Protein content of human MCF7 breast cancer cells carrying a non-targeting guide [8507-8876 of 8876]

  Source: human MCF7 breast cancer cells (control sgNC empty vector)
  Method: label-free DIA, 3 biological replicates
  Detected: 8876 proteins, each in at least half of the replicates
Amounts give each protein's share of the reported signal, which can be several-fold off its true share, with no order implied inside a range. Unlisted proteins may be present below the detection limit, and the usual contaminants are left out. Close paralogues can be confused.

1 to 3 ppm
AASDH; ABCC10; ABTB1; ADGRE2; ADGRL2; ADPRH; ALDH1A1; AMIGO2; ANGPTL4.
ANKRD26; ANKRD44; ANXA8; ARAP3; ARC; ARSD; ART5; ASPHD2; ASXL1.
ATP10B; ATP8A1; B4GALNT4; BACH1; BMP8B/BMP8A; BMPR1A; C2orf42; C5AR2; CADM4.
CADPS2; CASD1; CCDC77; CCT6B; CD302; CEP89; CFAP97D1; CHRNA5; CHST12.
CHSY3; CILK1; CIPC; CLK1; CMC1; COL1A1; COL6A5; COX3; CRACR2A.
CRACR2B; CRYAB; CSRNP2; CYP4V2; DAPK2; DDX60L; DEGS1; DGKQ; DIAPH3.
DIRAS1; DISC1; DLX3; DMTN; DNAJC6; DOCK4; DUSP22; ECHDC3; ENKD1.
ENTPD4; ERVK3-1; ESAM; FAM118B; FANCA; FANCM; FASTK; FERRY3; FHDC1.
FKBP1B; FOXO1; FZD3; GPD1; GPX3; GRM4; GTF2IRD2B/GTF2IRD2; HACE1; HERC3.
HMCN1; ICAM5; IDS; IGF2BP1; INHBB; INSIG2; IVL; KBTBD11; KIAA0528.
KIAA1328; KIFC3; KLHL15; LATS2; LMO4; LPAR2; LRP6; LRRC14; LRRC28.
LRRC8B; LTO1; MAGEB2; MEIS1; MET; METTL22; MID2; MINDY4; MLF1.
MLLT10; MRPS33; MUC16; MYZAP; NAA60; NAPEPLD; NBPF19/NBPF26/NBPF20/…; NME4; NPTXR.
OPHN1; OSMR; PANX1; PCDH9; PCDHGC3; PCNX1; PCSK6; PDZRN3; PEDS1.
PEX26; PHETA1; PIGQ; PIGX; PIK3R3; PLEKHH2; POC1A; PRKD3; PRLR.
PSD3; PTTG1IP; PVALB; Q3C1X0 (Uncharacterized protein); Q6RGF6 (p40); RAB11FIP2; RAB11FIP3; RAB36; RBL1.
REX1BD; REXO5; RFXAP; RGS6; RHBDD2; RIMS3; RIPK4; RMND5B; RNF135.
RNF138; RNF141; RNF8; RNPEPL1; RTL1; RTN4R; S1PR2; SCARA3; SDCCAG8.
SDHAF1; SDHAF4; SEMA3B; SEMA3E; SFR1; SH3PXD2A; SHFL; SLC1A2; SLC22A4.
SLC25A14; SLC25A52/SLC25A51; SLC35B3; SLC35C2; SLC45A4; SLC7A6; SLF1; SNAP25; SNRK.
SNRNP35; SNX25; SNX7; SPATA33; SPIRE2; SPSB3; SREK1IP1; STX1A; SUMO3.
SYDE2; TAF1A; TAF4B; TAF8; TBC1D14; TBC1D25; TBKBP1; TDRD1; TEF.
TET3; TFDP2; TFEB; THAP4; THAP5; THNSL2; TINF2; TLE2; TMEM39B.
TMEM44; TMEM62; TNS2; TNS4; TRAM1L1; TRMO; TYW3; UBE3D; UBXN2A.
USP18; VAV3; VPS26C; VWA1; VWA5B2; WASF3; WDFY2; WDR5B; ZBTB14.
ZBTB17; ZBTB2; ZBTB45; ZBTB5; ZCCHC14; ZFP36; ZMAT4; ZNF107; ZNF142.
ZNF160; ZNF202; ZNF239; ZNF263; ZNF32; ZNF420; ZNF43; ZNF485; ZNF503.
ZNF526; ZNF561; ZNF562; ZNF616; ZNF675; ZNF721; ZNF726; ZNF737; ZNF750.
ZNF770; ZNF780A; ZNF84; ZNG1A; ZNRF3; ZSCAN30; ZSWIM6.

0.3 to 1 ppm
ABHD2; AFF1; ANTXR1; ASB13; B3GALNT1; B3GALNT2; B4DRA2 (cDNA FLJ57828, highly similar to Treacle protein); BBS5; BCL6; BDKRB2; BLNK; BNIP3L; BRF2; C9orf40; CARD8; CAV2; CCHCR1; CCL22; CDCA7.
CGRRF1; CNTRL; COPZ2; cox2; CREBZF; DCAF12; DCBLD1; DIXDC1; DNAAF3; DOP1A; DPF1; EPHX4; EURL; FAM219B; FBXO27; FBXW7; G2E3; GPR39; GRHL3.
GUCY1B1; HKDC1; HMGN3; HOXA5; HS6ST1; IL6ST; INO80D; JAG2; JCAD; LETM2; LINS1; LOC122526780; LOC122539214; MICB; MLLT3; MTSS1; MXRA7; N4BP2; NAIF1.
PDE2A; PDE3B; PGPEP1; PKN3; PPP1R3B; PPP1R3F; PRDM4; RADIL; RCBTB1; RELB; RELT; REV1; RNF150; RNF39; RNLS; RWDD3; SCMH1; SLC25A42; SLC29A4.
SLC39A7; SPEG; SS18L1; SYNE1; TAB3; TENM3; THEMIS2; TIGD5; TMEM143; TMPRSS4; TNXB; TTLL5; TULP4; WDR17; WNT7B; ZBTB20; ZBTB24; ZBTB48; ZBTB6.
ZNF134; ZNF236; ZNF391; ZNF431; ZNF473; ZNF567; ZNF572; ZNF628; ZNF776; ZNF805; ZSCAN22; ZXDA/ZXDB.

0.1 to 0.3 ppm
CELSR3; ZNF565; ZNF570; ZNF700.